Canis lupus Parkinsonism associated deglycase (PARK7) [A0A5F4D8K7]

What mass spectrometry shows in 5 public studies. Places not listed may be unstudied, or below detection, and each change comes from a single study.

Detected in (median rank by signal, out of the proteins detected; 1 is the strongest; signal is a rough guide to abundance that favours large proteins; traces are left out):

SI-6 cells (Canis lupus familiaris with Influenza A virus)  no. 140 of 1300 (1 study)
MDCK cells (Canis lupus familiaris with Influenza A virus)  no. 140 of 1300 (1 study)
endothelial colony-forming cells  no. 700 of 7200 (1 study)
cerebrospinal fluid  no. 590 of 1000 (1 study)

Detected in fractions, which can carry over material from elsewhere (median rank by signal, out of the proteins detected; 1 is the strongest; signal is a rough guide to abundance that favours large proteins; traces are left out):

MDCK cells, extracellular vesicles  no. 220 of 780 (1 study)
distal colon, mucus  no. 610 of 3600 (1 study)
cerebrospinal fluid, extracellular vesicles  no. 380 of 1300 (1 study)
proximal colon, mucus  no. 640 of 3200 (1 study)
cecum, mucus  no. 600 of 2700 (1 study)
duodenum, mucus  no. 670 of 3300 (1 study)
ileum, mucus  no. 690 of 3100 (1 study)
jejunum, mucus  no. 900 of 3500 (1 study)

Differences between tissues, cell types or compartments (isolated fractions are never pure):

SEC fraction 3 (EV-enriched) vs intact CSF — pooled cerebrospinal fluid from dogs — 6-fold higher (n=3)
SEC fraction 3 vs SEC fraction 5 — pooled cerebrospinal fluid from dogs — 90-fold higher (n=3)